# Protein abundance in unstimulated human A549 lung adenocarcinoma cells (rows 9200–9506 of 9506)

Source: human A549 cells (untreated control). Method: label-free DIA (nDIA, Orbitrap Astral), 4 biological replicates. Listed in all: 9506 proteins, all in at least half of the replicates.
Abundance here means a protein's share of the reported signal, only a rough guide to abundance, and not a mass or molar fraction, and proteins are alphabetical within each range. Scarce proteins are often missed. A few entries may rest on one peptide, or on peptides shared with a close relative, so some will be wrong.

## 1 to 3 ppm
ATXN7L3
CHST7
CLIP4
CRACD
CSF1
CYP4F2
DSG4
E4F1
FAM53C
FAN1
GALNT16
GATA4
GOLGA7B
GPSM2
IL10RB
LCORL
LEPROTL1
MBOAT1
MDFIC
NAA60
NIPA2
NLGN4Y
PPRC1
PWWP2B
PWWP3A
RBM18
RIMKLB
RNF111
RNF115
RNF145
SETD5
SIMC1
SLC18B1
SLC25A33
SLC9A2
SNRNP25
SPHK1
STARD5
SUSD6
TMEM120B
TRIM31
YIPF2
ZNF250
ZNF276
ZNF584

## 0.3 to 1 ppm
ABCA1
ADAM29
ADIPOR2
AKAP5
ALPL
ANKRA2
ANKRD13B
ANO8
ARHGAP19
ARVCF
ASB4
ASGR1
ASPHD1
ATP6V1E2
ATP8B3
AVPI1
BBS12
BCL7A
BRF2
C15orf61
C16orf78
C1orf74
C1QTNF3
CAMK2A
CAMK2N1
CAMTA2
CARMIL2
CBY1
CCDC14
CCSAP
CCSER2
CDKN3
CDNF
CEP164
CHST10
CLEC4M/CD209
COL3A1
CPAMD8
CPAP
CRY1
DCAF12
DEPDC1B
DET1
DGCR6
DISP2
DMWD
DNAAF3
DNAAF4
DOK1
DZIP1L
EEIG1
EFHD1
EID2
ELF4
ELOVL2
ENTPD4
EPHA1
EPHX4
ERLN
ETS2
FAM110B
FAM124B
FAM193B
FAM50B
FBF1
FEM1A
FKBP1B
FMO5
FOXC1
FOXL2
FSIP2
FUOM
GADD45B
GAREM1
GAS2L3
GAS8
GLI1
GPANK1
GPD1
HDAC10
HELQ
HILPDA
HNMT
HOXA5
HOXB9
IFT70B
INPP5E
INSIG2
INVS
IPPK
ITGB3BP
JARID2
JCAD
KCNK5
KIAA1328
KIF5A
KLHL2
KLHL28
KMT5C
KRT84
LEPROT
LIPT1
LRRC7
LYSET
MALL
MAP3K8
METTL25B
MLXIPL
MPV17L
MSANTD3
MTURN
MYNN
N4BP2L2
NLGN1
NLGN2
NPR1
NR2F1
NUPR1
NYAP2
ODAD4
PALB2
PARP3
PCDHA12
PHYHIPL
PKHD1
PKIB
PLCB1
PLCL1
PLEKHG5
PLEKHH2
PLK4
PLXNA2
PLXNA4
PORCN
PPARG
PPFIA3
PRKCH
PRODH
PRPS1L1
PTPDC1
PWP2
RAD52
RADIL
RASSF9
RBM43
RBM48
REEP2
RFX2
RNF139
RUBCN
SCLT1
SESN1
SFI1
SGCB
SKIDA1
SLC17A3
SLC22A4
SLC25A26
SLC25A39
SLC25A51
SLC2A13
SLC35A5
SLC39A9
SMYD1
SNAI1
SNX22
SPIDR
SPIN4
SRD5A2
SRD5A3
SSR2
STRADB
TBC1D19
TFDP2
TICAM1
TIGD1
TLCD2
TLCD3A
TLR6
TMEM47
TMTC4
TPGS2
TRAF5
TRIM23
TRMO
TSPAN7
USP12
USP31
VWA1
WIPI1
XRCC2
YBX2
ZBTB17
ZCCHC2
ZDHHC12
ZDHHC2
ZFAT
ZFP1
ZFP62
ZFP90
ZKSCAN2
ZMAT4
ZMYM5
ZNF12
ZNF184
ZNF19
ZNF213
ZNF302
ZNF317
ZNF341
ZNF410
ZNF566
ZNF624
ZNF653
ZNF654
ZNF845
ZNG1B
ZNHIT1
ZSCAN2
ZSCAN31
ZSWIM6
ZSWIM9

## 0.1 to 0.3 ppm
ARHGAP24
CAMTA1
CREB3L2
DAZAP2
DSCAML1
FER1L6
FOXO1
GPR137
GTDC1
HAPSTR1
HOXB8
IL17RC
MXD3
NIPAL3
PBX3
PDE6C
PXDC1
SEMA4G
SLC48A1
SLC66A2
TAS2R31
TBKBP1
ZC3H6
ZKSCAN4
ZMAT3
ZNF180
ZNF564
ZSCAN12
ZSCAN29
ZXDC

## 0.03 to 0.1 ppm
CABYR
CEP85L
IKBKE
KLF7
OTX1
SHLD2
TMEM134
TOGARAM1
WBP1L

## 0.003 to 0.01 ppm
ZNF467